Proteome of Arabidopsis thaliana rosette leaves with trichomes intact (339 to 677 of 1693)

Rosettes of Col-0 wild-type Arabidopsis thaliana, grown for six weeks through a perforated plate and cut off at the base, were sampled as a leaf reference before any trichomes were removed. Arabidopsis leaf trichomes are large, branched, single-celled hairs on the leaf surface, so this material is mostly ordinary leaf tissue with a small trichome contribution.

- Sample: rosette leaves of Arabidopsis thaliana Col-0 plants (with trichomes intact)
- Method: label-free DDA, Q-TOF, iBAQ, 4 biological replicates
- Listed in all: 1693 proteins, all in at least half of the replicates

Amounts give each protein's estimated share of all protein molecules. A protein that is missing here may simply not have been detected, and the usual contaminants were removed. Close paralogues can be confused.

339. DJ1A, Protein DJ-1 homolog A [Q9FPF0] — 0.047%
340. PLDALPHA1, Phospholipase D alpha 1 [Q38882] — 0.047%
341. VIPP1, Membrane-associated protein VIPP1, chloroplastic [O80796] — 0.047%
342. At3g23600, AT3g23600/MDB19_9 [Q9LUG8] — 0.046%
343. CLPP5, ATP-dependent Clp protease proteolytic subunit 5, chloroplastic [Q9S834] — 0.046%
344. RPS13, Small ribosomal subunit protein uS13c [P42732] — 0.046%
345. AIG2B, Protein AIG2 B [Q9MBH2] — 0.045%
346. PPD3, PsbP domain-containing protein 3, chloroplastic [Q9S720] — 0.045%
347. FKBP13, Peptidyl-prolyl cis-trans isomerase FKBP13, chloroplastic [Q9SCY2] — 0.045%, found in 3 of 4
348. At5g47030, ATP synthase subunit delta', mitochondrial [Q96252] — 0.045%
349. FLA9, Fasciclin-like arabinogalactan protein 9 [Q9ZWA8] — 0.045%
350. GAPC1, Glyceraldehyde-3-phosphate dehydrogenase GAPC1, cytosolic [P25858] — 0.044%
351. ndhU, NAD(P)H-quinone oxidoreductase subunit U, chloroplastic [Q84VQ4] — 0.044%
352. At2g21160, Translocon-associated protein subunit alpha [P45434] — 0.044%
353. At2g30620, Histone H1.2 [P26569] — 0.044%
354. CYP18-3/CYP19-2, Peptidyl-prolyl cis-trans isomerase CYP18-3 [P34790] — 0.044%
355. GSTU13, Glutathione S-transferase U13 [Q9FUS6] — 0.044%
356. MLP43, MLP-like protein 43 [Q9SSK5] — 0.044%
357. rpl2-A, Large ribosomal subunit protein uL2cz/uL2cy [P56791] — 0.044%
358. HSP90-7, Endoplasmin homolog [Q9STX5] — 0.044%
359. grpE, GrpE protein homolog [Q9XQC7] — 0.044%
360. rps18, Small ribosomal subunit protein bS18c [P56807] — 0.043%
361. At2g35410, Putative chloroplast RNA binding protein [O82299] — 0.043%
362. LAP1, Leucine aminopeptidase 1 [P30184] — 0.043%
363. AIR12, Auxin-induced in root cultures protein 12 [Q94BT2] — 0.043%
364. KAS1, 3-oxoacyl-[acyl-carrier-protein] synthase I, chloroplastic [P52410] — 0.043%
365. MDH1, Malate dehydrogenase 1, cytoplasmic [P93819] — 0.042%
366. RPS5B, Small ribosomal subunit protein uS7y [P51427] — 0.042%
367. At5g39570, Uncharacterized protein At5g39570 [Q9FKA5] — 0.042%
368. PDIL2-1, Protein disulfide-isomerase like 2-1 [O22263] — 0.042%
369. MSRB2, Peptide methionine sulfoxide reductase B2, chloroplastic [Q9C5C8] — 0.042%, found in 3 of 4
370. ATPC, ATP synthase subunit gamma, mitochondrial [Q96250] — 0.042%
371. GWD1, Alpha-glucan water dikinase 1, chloroplastic [Q9SAC6] — 0.042%
372. DSP4, Phosphoglucan phosphatase DSP4, chloroplastic [Q9FEB5] — 0.042%
373. PGMP, Phosphoglucomutase, chloroplastic [Q9SCY0] — 0.042%
374. YMF19, ATP synthase protein YMF19 [P93303] — 0.042%
375. At5g47190, Large ribosomal subunit protein bL19cy [Q8RXX5] — 0.042%
376. CYTB5-E, Cytochrome b5 isoform E [Q42342] — 0.042%
377. At3g61260, Uncharacterized protein At3g61260 [Q9M2D8] — 0.042%
378. AED3, Aspartyl protease AED3 [O04496] — 0.042%
379. CYP37, Peptidyl-prolyl cis-trans isomerase CYP37, chloroplastic [P82869] — 0.041%
380. PAP13, Probable plastid-lipid-associated protein 13, chloroplastic [Q8S9M1] — 0.041%
381. GSA1, Glutamate-1-semialdehyde 2,1-aminomutase 1, chloroplastic [P42799] — 0.041%
382. RPP1C, Large ribosomal subunit protein P1y [Q8LEQ0] — 0.041%, found in 3 of 4
383. ZW9, At1g58270/F19C14_8 [Q9SLV3] — 0.041%
384. GBSS1, Granule-bound starch synthase 1, chloroplastic/amyloplastic [Q9MAQ0] — 0.041%
385. PSAH1, Photosystem I reaction center subunit VI-1, chloroplastic [Q9SUI7] — 0.04%
386. NADP-ME2, NADP-dependent malic enzyme 2 [Q9LYG3] — 0.04%
387. GRXC4, Glutaredoxin-C4 [Q8LFQ6] — 0.04%
388. NHL3, NDR1/HIN1-like protein 3 [Q9FNH6] — 0.04%
389. CJD1, Protein CHLOROPLAST J-LIKE DOMAIN 1, chloroplastic [Q93WG3] — 0.04%
390. petD, Cytochrome b6-f complex subunit 4 [P56774] — 0.04%, found in 2 of 4
391. RPS25E/RPS25D/RPS25A, Small ribosomal subunit protein eS25w [Q9T029] — 0.04%
392. PPD5, PsbP domain-containing protein 5, chloroplastic [P82715] — 0.04%
393. At1g52510, Alpha/beta-Hydrolases superfamily protein [Q8VZ57] — 0.04%
394. CHLP, Geranylgeranyl diphosphate reductase, chloroplastic [Q9CA67] — 0.039%
395. PREP1, Presequence protease 1, chloroplastic/mitochondrial [Q9LJL3] — 0.039%
396. FAP1, Fatty-acid-binding protein 1 [Q9M1X2] — 0.039%
397. RPS20, Small ribosomal subunit protein bS20c [Q9ASV6] — 0.039%
398. PSAH2, Photosystem I reaction center subunit VI-2, chloroplastic [Q9SUI6] — 0.039%
399. At5g22580, Stress-response A/B barrel domain-containing protein At5g22580 [Q9FK81] — 0.039%
400. CBSX2, CBS domain-containing protein CBSX2, chloroplastic [Q9C5D0] — 0.038%
401. MPPalpha1, Probable mitochondrial-processing peptidase subunit alpha-1, mitochondrial [Q9ZU25] — 0.038%
402. ADG2, Glucose-1-phosphate adenylyltransferase large subunit 1, chloroplastic [P55229] — 0.038%
403. At3g58610, Ketol-acid reductoisomerase, chloroplastic [Q05758] — 0.038%
404. CSP41A, Chloroplast stem-loop binding protein of 41 kDa a, chloroplastic [Q9LYA9] — 0.038%
405. RPS19A, Small ribosomal subunit protein eS19z [Q9SGA6] — 0.038%
406. MPPbeta, Probable mitochondrial-processing peptidase subunit beta, mitochondrial [Q42290] — 0.038%
407. SIR, Assimilatory sulfite reductase (ferredoxin), chloroplastic [Q9LZ66] — 0.038%
408. F21O3.19, 2Fe-2S ferredoxin-like superfamily protein [Q9SRR8] — 0.038%
409. CLPC1, Chaperone protein ClpC1, chloroplastic [Q9FI56] — 0.038%
410. NIT1, Nitrilase 1 [P32961] — 0.038%
411. FTRA2, Ferredoxin/thioredoxin reductase subunit A (Variable subunit) 2 [A0A1P8BDN6] — 0.037%
412. PPD6, PsbP domain-containing protein 6, chloroplastic [Q9LXX5] — 0.037%
413. ACBP6, Acyl-CoA-binding domain-containing protein 6 [P57752] — 0.037%
414. At2g34460, Uncharacterized protein At2g34460, chloroplastic [Q8H124] — 0.037%
415. PETs, Polyprotein of EF-Ts, chloroplastic [Q9SZD6] — 0.037%
416. PRXIIF, Peroxiredoxin-2F, mitochondrial [Q9M7T0] — 0.037%
417. AHB2, Anaerobic nitrite reductase AHB2 [O24521] — 0.037%
418. GRF1, 14-3-3-like protein GF14 chi [P42643] — 0.037%
419. ATP4, ATP synthase protein MI25 [Q04613] — 0.037%
420. RBG8, Glycine-rich RNA-binding protein 8 [Q03251] — 0.037%
421. F4F15.340, AT3g52230/F4F15_340 [Q9SUY2] — 0.036%
422. CYTB5-D, Cytochrome B5 isoform D [Q9ZWT2] — 0.036%
423. At1g54690/At1g08880, Probable histone H2AXb [Q9S9K7] — 0.036%
424. APXS, L-ascorbate peroxidase S, chloroplastic/mitochondrial [Q42592] — 0.036%
425. PRF2, Profilin-2 [Q42418] — 0.036%
426. CCH, Copper transport protein CCH [O82089] — 0.036%
427. MDAR2, Monodehydroascorbate reductase 2 [Q93WJ8] — 0.036%
428. LPA3, Protein LPA3 [Q8H0W0] — 0.036%
429. NQR, NADPH:quinone oxidoreductase [Q9LK88] — 0.036%
430. T12E18_90, AT3g54400/T12E18_90 [Q9M2U7] — 0.035%
431. MRH10.13, HAD superfamily, subfamily IIIB acid phosphatase [Q9FNC4] — 0.035%
432. PBP1, PYK10-binding protein 1 [O04314] — 0.035%
433. PPD4, PsbP domain-containing protein 4, chloroplastic [O49292] — 0.035%
434. AER, NADPH-dependent oxidoreductase 2-alkenal reductase [Q39172] — 0.035%
435. At5g24490, 30S ribosomal protein [Q94K97] — 0.035%
436. AVP1, Pyrophosphate-energized vacuolar membrane proton pump 1 [P31414] — 0.035%
437. GLX1, Lactoylglutathione lyase GLX1 [O65398] — 0.035%, found in 3 of 4
438. GSH1, Glutamate--cysteine ligase, chloroplastic [P46309] — 0.035%
439. SFGH, S-formylglutathione hydrolase [Q8LAS8] — 0.035%
440. At5g01650, Tautomerase/MIF superfamily protein [F4K9G5] — 0.035%
441. FER1, Ferritin-1, chloroplastic [Q39101] — 0.035%
442. BOU, Mitochondrial carnitine/acylcarnitine carrier-like protein [Q93XM7] — 0.035%
443. At1g09310, T31J12.3 protein [Q9ZPZ4] — 0.035%, found in 3 of 4
444. THFS, Formate--tetrahydrofolate ligase [Q9SPK5] — 0.035%
445. CLPR4, ATP-dependent Clp protease proteolytic subunit-related protein 4, chloroplastic [Q8LB10] — 0.034%
446. At1g43560, Thioredoxin Y2, chloroplastic [Q8L7S9] — 0.034%
447. PME3, Pectinesterase/pectinesterase inhibitor 3 [O49006] — 0.034%
448. SAHH1, Adenosylhomocysteinase 1 [O23255] — 0.034%
449. PBF1, Proteasome subunit beta type-1 [P42742] — 0.034%
450. APXT, L-ascorbate peroxidase T, chloroplastic [Q42593] — 0.034%
451. At1g29670, GDSL esterase/lipase At1g29670 [Q9C7N4] — 0.034%
452. At1g78850/At1g78860, EP1-like glycoprotein 3 [Q9ZVA4] — 0.034%
453. LEA26, At2g44060 [O80576] — 0.033%
454. At2g21250, NAD(P)-linked oxidoreductase superfamily protein [Q9SJV2] — 0.033%
455. TUBB5, Tubulin beta-5 chain [P29513] — 0.033%
456. RPL21, Large ribosomal subunit protein bL21c [P51412] — 0.033%
457. RPS7B, Small ribosomal subunit protein eS7y [Q9M885] — 0.033%
458. RD29A, Low-temperature-induced 78 kDa protein [Q06738] — 0.033%
459. PBA1, Proteasome subunit beta type-6 [Q8LD27] — 0.032%
460. PGDH1, D-3-phosphoglycerate dehydrogenase 1, chloroplastic [O49485] — 0.032%
461. VDAC2, Mitochondrial outer membrane protein porin 2 [Q9FJX3] — 0.032%
462. At2g19940, Probable N-acetyl-gamma-glutamyl-phosphate reductase, chloroplastic [Q93Z70] — 0.032%
463. RD2, Adenine nucleotide alpha hydrolases-like superfamily protein [Q94II5] — 0.032%
464. HSP70-6, Heat shock 70 kDa protein 6, chloroplastic [Q9STW6] — 0.032%
465. CP33, RNA-binding protein CP33, chloroplastic [Q39061] — 0.032%
466. At1g42960, Inner membrane localized protein [Q9C7S3] — 0.032%
467. PATL2, Patellin-2 [Q56ZI2] — 0.032%
468. VTE3, 2-methyl-6-phytyl-1,4-hydroquinone methyltransferase, chloroplastic [Q9LY74] — 0.032%
469. AOC1, Allene oxide cyclase 1, chloroplastic [Q9LS03] — 0.032%
470. CLPT2, ATP-dependent Clp protease ATP-binding subunit CLPT2, chloroplastic [Q8GW78] — 0.032%
471. RBG2, Glycine-rich RNA-binding protein 2, mitochondrial [Q9SVM8] — 0.031%
472. NIR1, Ferredoxin--nitrite reductase, chloroplastic [Q39161] — 0.031%
473. PBE1/PBE2, Proteasome subunit beta type-5-A [O23717] — 0.031%
474. E1 ALPHA, Pyruvate dehydrogenase E1 component subunit alpha-1, mitochondrial [P52901] — 0.031%, found in 3 of 4
475. CCOAOMT1, Caffeoyl-CoA O-methyltransferase 1 [O49499] — 0.031%
476. RABB1C, Ras-related protein RABB1c [P92963] — 0.031%
477. ENH1, Rubredoxin family protein [Q9FFJ2] — 0.031%
478. DL4250W, At4g16450 [Q84W12] — 0.031%
479. TPT, Triose phosphate/phosphate translocator TPT, chloroplastic [Q9ZSR7] — 0.031%
480. RPS5A, Small ribosomal subunit protein uS7z [Q9ZUT9] — 0.031%
481. TUBA3/TUBA5, Tubulin alpha-3 chain [Q56WH1] — 0.031%
482. At5g42765, Plasma membrane fusion protein [F4K329] — 0.03%
483. PNSL5, Photosynthetic NDH subunit of lumenal location 5, chloroplastic [Q9ASS6] — 0.03%
484. ALDH2B4, Aldehyde dehydrogenase family 2 member B4, mitochondrial [Q9SU63] — 0.03%
485. RPS10B, Small ribosomal subunit protein eS10y [Q9FFS8] — 0.03%
486. GSTL3, Glutathione S-transferase L3 [Q9LZ06] — 0.03%
487. SKU5, Monocopper oxidase-like protein SKU5 [Q9SU40] — 0.03%
488. PNSL2, Photosynthetic NDH subunit of lumenal location 2, chloroplastic [Q9XI73] — 0.03%
489. GLDP1, Glycine dehydrogenase (decarboxylating) 1, mitochondrial [Q94B78] — 0.03%
490. LTA2, Dihydrolipoyllysine-residue acetyltransferase component 4 of pyruvate dehydrogenase complex, chloroplastic [Q9SQI8] — 0.029%
491. RPS15D/RPS15A, Small ribosomal subunit protein uS19x [Q9FY64] — 0.029%, found in 3 of 4
492. At1g09640, Probable elongation factor 1-gamma 1 [O04487] — 0.029%
493. CPN10, 10 kDa chaperonin, mitochondrial [P34893] — 0.029%, found in 3 of 4
494. CYP26-2, Peptidyl-prolyl cis-trans isomerase CYP26-2, chloroplastic [F4HTT6] — 0.029%
495. At1g33590, Leucine-rich repeat (LRR) family protein [A0A1P8AWX3] — 0.029%
496. At3g13930, Dihydrolipoyllysine-residue acetyltransferase component 2 of pyruvate dehydrogenase complex, mitochondrial [Q8RWN9] — 0.029%
497. NTRC, NADPH-dependent thioredoxin reductase 3 [O22229] — 0.029%
498. GSTL2, Glutathione S-transferase L2, chloroplastic [Q9M2W2] — 0.029%
499. SHM4, Serine hydroxymethyltransferase 4 [O23254] — 0.029%
500. SDH5, Succinate dehydrogenase subunit 5, mitochondrial [Q9SX77] — 0.029%
501. RPS9, Small ribosomal subunit protein uS9c [Q9XJ27] — 0.029%
502. TSA1, Tryptophan synthase alpha chain, chloroplastic [Q42529] — 0.029%
503. ATUSP, AT3g53990 [Q9M328] — 0.028%
504. At3g16530, Lectin-like protein At3g16530 [Q9LK72] — 0.028%
505. GLB1, Nitrogen regulatory protein P-II homolog [Q9ZST4] — 0.028%
506. RPL9B, Large ribosomal subunit protein uL6z/uL6y [P49209] — 0.028%
507. FLA7, Fasciclin-like arabinogalactan protein 7 [Q9SJ81] — 0.028%
508. MEE59, AT4g37300/C7A10_60 [O23157] — 0.028%
509. BCCP1, Biotin carboxyl carrier protein of acetyl-CoA carboxylase 1, chloroplastic [Q42533] — 0.027%
510. At1g54500, At1g54500/F20D21_31 [Q9SLI4] — 0.027%
511. RPS3AA, Small ribosomal subunit protein eS1z [Q9CAV0] — 0.027%
512. CNX1, Calnexin homolog 1 [P29402] — 0.027%
513. At2g04690, Pyridoxamine 5'-phosphate oxidase family protein [A0A1P8AZ49] — 0.027%
514. RPL10A/RPL10C/RPL10B, Large ribosomal subunit protein uL16z [Q93VT9] — 0.027%
515. MSR4, Peptide methionine sulfoxide reductase A4, chloroplastic [P54150] — 0.027%
516. CURT1C, Protein CURVATURE THYLAKOID 1C, chloroplastic [Q9M812] — 0.027%
517. UBC36/UBC35, Ubiquitin-conjugating enzyme E2 36 [Q9FZ48] — 0.027%
518. HEME2, Uroporphyrinogen decarboxylase 2, chloroplastic [O22886] — 0.027%
519. NAD9, NADH dehydrogenase [ubiquinone] iron-sulfur protein 3 [Q95748] — 0.027%
520. HINT1, Adenylylsulfatase HINT1 [Q8GUN2] — 0.027%
521. DIR20/DIR22, Dirigent protein 20 [Q9C891] — 0.027%
522. At2g45990, AT2G45990 protein [O82790] — 0.026%
523. At1g01800, AT1G01800 protein [Q94K30] — 0.026%
524. MJC20.18, Uncharacterized protein At5g42070 [Q8RWR9] — 0.026%
525. At1g08110, Lactoylglutathione lyase [Q8H0V3] — 0.026%
526. RPL27AB/RPL27AC, Large ribosomal subunit protein uL15y [Q9LR33] — 0.026%
527. NTF2B, Nuclear transport factor 2B [Q9C7F5] — 0.026%, found in 3 of 4
528. XYL1, Alpha-xylosidase 1 [Q9S7Y7] — 0.026%
529. At4g22670, FAM10 family protein At4g22670 [Q93YR3] — 0.026%
530. RPL32B/RPL32A, Large ribosomal subunit protein eL32y [Q9FHG2] — 0.026%
531. OSCA3.1, Hyperosmolality-gated Ca2+ permeable channel 3.1 [Q9C8G5] — 0.026%
532. IDH1, Isocitrate dehydrogenase [NAD] regulatory subunit 1, mitochondrial [Q8LFC0] — 0.026%
533. OHP2, Light-harvesting complex-like protein OHP2, chloroplastic [Q9FEC1] — 0.026%
534. FBA8, Fructose-bisphosphate aldolase 8, cytosolic [Q9LF98] — 0.026%
535. RBG5, Glycine-rich RNA-binding protein 5, mitochondrial [Q9C909] — 0.026%
536. At1g49750, At1g49750 [Q9FXA1] — 0.025%
537. GSTF6, Glutathione S-transferase F6 [P42760] — 0.025%
538. FOLD2, Bifunctional protein FolD 2 [Q9LHH7] — 0.025%
539. BTF3, Basic transcription factor 3 [Q9SMW7] — 0.025%
540. At5g28840, GDP-mannose 3,5-epimerase [Q93VR3] — 0.025%
541. MNJ8.18, AT5g37360/MNJ8_150 [Q93Z11] — 0.025%
542. FLA2, Fasciclin-like arabinogalactan protein 2 [Q9SU13] — 0.025%
543. POP2, Gamma-aminobutyrate transaminase POP2, mitochondrial [Q94CE5] — 0.025%
544. VHA-D, V-type proton ATPase subunit D [Q9XGM1] — 0.025%
545. AOC4, Allene oxide cyclase 4, chloroplastic [Q93ZC5] — 0.025%
546. TIC110, Protein TIC110, chloroplastic [Q8LPR9] — 0.025%
547. CAD7, Cinnamyl alcohol dehydrogenase 7 [Q02971] — 0.025%
548. VHA-H, V-type proton ATPase subunit H [Q9LX65] — 0.025%
549. RPL17B/RPL17A, Large ribosomal subunit protein uL22y [P51413] — 0.025%
550. At3g07470, AT3g07470/F21O3_18 [Q94AG1] — 0.025%
551. DHAD, Dihydroxy-acid dehydratase, chloroplastic [Q9LIR4] — 0.025%
552. HSP70-7, Heat shock 70 kDa protein 7, chloroplastic [Q9LTX9] — 0.024%
553. At1g24360, 3-oxoacyl-[acyl-carrier-protein] reductase, chloroplastic [P33207] — 0.024%
554. RPL15, Large ribosomal subunit protein uL15c [P25873] — 0.024%
555. ACO3, Aconitate hydratase 3, mitochondrial [Q9SIB9] — 0.024%
556. At2g33220/MEE4, NADH dehydrogenase [ubiquinone] 1 alpha subcomplex subunit 13-B [O49313] — 0.024%
557. NRP1, Nodulin-related protein 1 [Q9ZQ80] — 0.024%
558. RPN11, 26S proteasome non-ATPase regulatory subunit 14 homolog [Q9LT08] — 0.024%
559. At2g27680, At2g27680/F15K20.22 [Q9ZUX0] — 0.024%
560. T23J7.130, Aldose 1-epimerase [Q9STT3] — 0.024%
561. DJ1B, Protein DJ-1 homolog B [Q9MAH3] — 0.024%
562. SYP71, Syntaxin-71 [Q9SF29] — 0.024%
563. rps11, Small ribosomal subunit protein uS11c [P56802] — 0.024%, found in 3 of 4
564. RACK1A, Small ribosomal subunit protein RACK1z [O24456] — 0.024%
565. HHL1, Protein HHL1, chloroplastic [Q8LDL0] — 0.023%
566. RPL7C/RPL7D, Large ribosomal subunit protein uL30x [P60039] — 0.023%
567. At5g66530, glucose-6-phosphate 1-epimerase [Q9FJY6] — 0.023%
568. DCD, Bifunctional D-cysteine desulfhydrase/1-aminocyclopropane-1-carboxylate deaminase, mitochondrial [F4HYF3] — 0.023%
569. At4g24930, Thylakoid lumenal 17.9 kDa protein, chloroplastic [Q9SW33] — 0.023%
570. PURA, Adenylosuccinate synthetase, chloroplastic [Q96529] — 0.023%
571. TRX5, Thioredoxin H5 [Q39241] — 0.023%
572. At3g11930, AT3G11930 protein [B9DG73] — 0.023%
573. At2g20420, Succinate--CoA ligase [ADP-forming] subunit beta, mitochondrial [O82662] — 0.023%
574. EIF2B, Eukaryotic translation initiation factor 2 subunit beta [Q41969] — 0.023%
575. PPA1/PPA5, Soluble inorganic pyrophosphatase 1 [Q93V56] — 0.023%
576. At1g01080, RNA-binding (RRM/RBD/RNP motifs) family protein [F4HQH8] — 0.023%
577. ARP1, Large ribosomal subunit protein uL3z [P17094] — 0.023%
578. At3g12390, Nascent polypeptide-associated complex subunit alpha-like protein 1 [Q9LHG9] — 0.023%
579. FLA1, Fasciclin-like arabinogalactan protein 1 [Q9FM65] — 0.023%
580. CLB, Calcium-dependent lipid-binding protein [Q9LEX1] — 0.023%
581. At5g59870, Probable histone H2A.7 [Q9FJE8] — 0.022%
582. TIG, Trigger factor-like protein TIG, Chloroplastic [Q8S9L5] — 0.022%
583. VHA-a3, V-type proton ATPase subunit a3 [Q8W4S4] — 0.022%
584. CYP19-4, Peptidyl-prolyl cis-trans isomerase CYP19-4 [Q8LDP4] — 0.022%
585. At1g14810, aspartate-semialdehyde dehydrogenase [Q8VYI4] — 0.022%
586. RPL4D, Large ribosomal subunit protein uL4y [P49691] — 0.022%
587. CYN, Cyanate hydratase [O22683] — 0.022%
588. RABD2C/RABD2B, Ras-related protein RABD2c [Q9SEH3] — 0.022%
589. GSTU5, Glutathione S-transferase U5 [P46421] — 0.022%
590. NAD7, NADH dehydrogenase [ubiquinone] iron-sulfur protein 2 [P93306] — 0.022%
591. GGP1, Gamma-glutamyl peptidase 1 [Q9M0A7] — 0.022%
592. BCA4, Beta carbonic anhydrase 4 [Q94CE4] — 0.022%
593. At1g06690, Uncharacterized oxidoreductase At1g06690, chloroplastic [Q94A68] — 0.022%
594. ASNAP2/ASNAP1, Alpha-soluble NSF attachment protein 2 [Q9SPE6] — 0.022%
595. APG, GDSL esterase/lipase APG [Q9LU14] — 0.022%
596. At5g65840, Thioredoxin superfamily protein [Q8L5Y8] — 0.021%
597. CEQORH, Chloroplast envelope quinone oxidoreductase homolog [Q9SV68] — 0.021%
598. SAFE1, Rubisco methyltransferase family protein [Q8VZB5] — 0.021%
599. RPS7A, Small ribosomal subunit protein eS7z [Q9C514] — 0.021%
600. At4g38220, Aminoacylase-1 [F4JTK8] — 0.021%
601. ASP1, Aspartate aminotransferase, mitochondrial [P46643] — 0.021%
602. CCD4, Probable carotenoid cleavage dioxygenase 4, chloroplastic [O49675] — 0.021%
603. ALDH2C4, Aldehyde dehydrogenase family 2 member C4 [Q56YU0] — 0.021%
604. CSY4, Citrate synthase 4, mitochondrial [P20115] — 0.021%
605. PURA1, Transcription factor Pur-alpha 1 [Q9SKZ1] — 0.021%
606. VHA-B2, V-type proton ATPase subunit B2 [Q9SZN1] — 0.021%
607. VHA-F, V-type proton ATPase subunit F [Q9ZQX4] — 0.021%
608. PBC1/PBC2, Proteasome subunit beta type-3-A [Q9XI05] — 0.021%
609. ACO4, 1-aminocyclopropane-1-carboxylate oxidase 4 [Q06588] — 0.021%
610. GDPDL3, Glycerophosphodiester phosphodiesterase GDPDL3 [Q9SZ11] — 0.021%
611. At5g02240, Uncharacterized protein At5g02240 [Q94EG6] — 0.021%
612. At4g39970, Haloacid dehalogenase-like hydrolase domain-containing protein At4g39970 [Q680K2] — 0.021%
613. At1g29660, GDSL esterase/lipase At1g29660 [Q9C7N5] — 0.021%
614. PBG1, Proteasome subunit beta type-4 [Q7DLR9] — 0.021%
615. FSD1, Superoxide dismutase [Fe] 1, chloroplastic [P21276] — 0.021%
616. BCB, Blue copper protein [Q07488] — 0.021%, found in 3 of 4
617. At1g16080, Nuclear protein [Q9S9M7] — 0.021%
618. TUBB4, Tubulin beta-4 chain [P24636] — 0.021%
619. At5g02560, Probable histone H2A.4 [Q9LZ46] — 0.021%
620. HISN8, Histidinol dehydrogenase, chloroplastic [Q9C5U8] — 0.02%
621. AHA1, ATPase 1, plasma membrane-type [P20649] — 0.02%
622. FTSH5, ATP-dependent zinc metalloprotease FTSH 5, chloroplastic [Q9FH02] — 0.02%
623. ERD14, Dehydrin ERD14 [P42763] — 0.02%
624. GRXS12, Monothiol glutaredoxin-S12, chloroplastic [Q8LBS4] — 0.02%
625. PPC2, Phosphoenolpyruvate carboxylase 2 [Q5GM68] — 0.02%
626. ACP3, Acyl carrier protein 3, chloroplastic [P25702] — 0.02%
627. HCF244, Protein HIGH CHLOROPHYLL FLUORESCENCE PHENOTYPE 244, chloroplastic [O65502] — 0.02%
628. At1g55160, WAS/WASL-interacting family protein [F4HYQ1] — 0.02%
629. At5g14030, Translocon-associated protein subunit beta [Q94BY3] — 0.02%
630. STIC2/At4g30620, Nucleoid-associated protein At2g24020, chloroplastic [O82230] — 0.02%
631. LHCA6, Photosystem I chlorophyll a/b-binding protein 6, chloroplastic [Q8LCQ4] — 0.02%
632. LEC, Lectin-like protein LEC [Q9LJR2] — 0.02%
633. ABCG36, ABC transporter G family member 36 [Q9XIE2] — 0.02%
634. RGGA, RGG repeats nuclear RNA binding protein A [O23523] — 0.02%
635. DAPF, Diaminopimelate epimerase, chloroplastic [Q9LFG2] — 0.019%
636. DIT2-1, Dicarboxylate transporter 2.1, chloroplastic [Q9FMF7] — 0.019%
637. PDIL1-1, Protein disulfide isomerase-like 1-1 [Q9XI01] — 0.019%
638. At1g67350, At1g67350 [Q9FYF8] — 0.019%
639. PSAT1/PSAT2, Phosphoserine aminotransferase 1, chloroplastic [Q96255] — 0.019%
640. NLP3, Omega-amidase, chloroplastic [Q8RUF8] — 0.019%
641. PAG1, Proteasome subunit alpha type-3 [O23715] — 0.019%
642. CYP706A1, Cytochrome P450, family 706, subfamily A, polypeptide 1 [F4JLY4] — 0.019%
643. At2g24420, AT2G24420 protein [Q9ZQ26] — 0.019%
644. MAH20.10, Ribosomal RNA small subunit methyltransferase J [Q93VT6] — 0.019%
645. CLPR2, ATP-dependent Clp protease proteolytic subunit-related protein 2, chloroplastic [Q9XJ36] — 0.019%
646. SDH1-1, Succinate dehydrogenase [ubiquinone] flavoprotein subunit 1, mitochondrial [O82663] — 0.019%
647. CYC1-2, Cytochrome c1 2, heme protein, mitochondrial [Q9FKS5] — 0.019%
648. PIN1, Peptidyl-prolyl cis-trans isomerase Pin1 [Q9SL42] — 0.019%
649. ARL8A, ADP-ribosylation factor-like protein 8a [Q8VY57] — 0.019%
650. ndhA, NAD(P)H-quinone oxidoreductase subunit 1, chloroplastic [Q37165] — 0.019%
651. PSRP2, Small ribosomal subunit protein cS22 [Q8VYM4] — 0.019%
652. PAP12, Probable plastid-lipid-associated protein 12, chloroplastic [Q8LAP6] — 0.019%
653. F13G24.260, Furry [Q9SD78] — 0.019%, found in 3 of 4
654. RPL4A, Large ribosomal subunit protein uL4z [Q9SF40] — 0.019%
655. IF3-2, Translation initiation factor IF3-2, chloroplastic [O82234] — 0.019%
656. AAE3, Oxalate--CoA ligase [Q9SMT7] — 0.019%
657. PHS1, Alpha-glucan phosphorylase 1 [Q9LIB2] — 0.019%
658. At1g04420, NAD(P)-linked oxidoreductase superfamily protein [Q8VZ23] — 0.019%
659. IMDH3, 3-isopropylmalate dehydrogenase 3, chloroplastic [Q9SA14] — 0.018%
660. RPS3AB, Small ribosomal subunit protein eS1y [Q42262] — 0.018%
661. At1g70730, Probable phosphoglucomutase, cytoplasmic 2 [Q9SGC1] — 0.018%
662. RPL23A, Large ribosomal subunit protein uL14x/uL14z/uL14y [P49690] — 0.018%
663. PHB6, Prohibitin-6, mitochondrial [Q9SIL6] — 0.018%
664. PER42, Peroxidase 42 [Q9SB81] — 0.018%
665. At5g42570, Endoplasmic reticulum transmembrane protein [Q93XZ7] — 0.018%
666. At5g08530, NADH dehydrogenase [ubiquinone] flavoprotein 1, mitochondrial [Q9FNN5] — 0.018%
667. CLPB3, Chaperone protein ClpB3, chloroplastic [Q9LF37] — 0.018%
668. PUMP1, Mitochondrial uncoupling protein 1 [O81845] — 0.018%
669. FAX3, Protein FATTY ACID EXPORT 3, chloroplastic [Q9ZVH7] — 0.018%
670. FTSH8, ATP-dependent zinc metalloprotease FTSH 8, chloroplastic [Q8W585] — 0.018%
671. At2g26750, soluble epoxide hydrolase [O48789] — 0.018%
672. P23-1, Co-chaperone protein p23-1 [Q8L7U4] — 0.018%
673. CRT1, Calreticulin-1 [O04151] — 0.018%
674. RPS9B, Small ribosomal subunit protein uS4z [Q9LXG1] — 0.018%, found in 2 of 4
675. PDIL1-4, Protein disulfide isomerase-like 1-4 [Q9FF55] — 0.018%
676. RPS2C, Small ribosomal subunit protein uS5x [P49688] — 0.018%
677. TL20.3, Thylakoid lumenal protein TL20.3, chloroplastic [Q8H1Q1] — 0.018%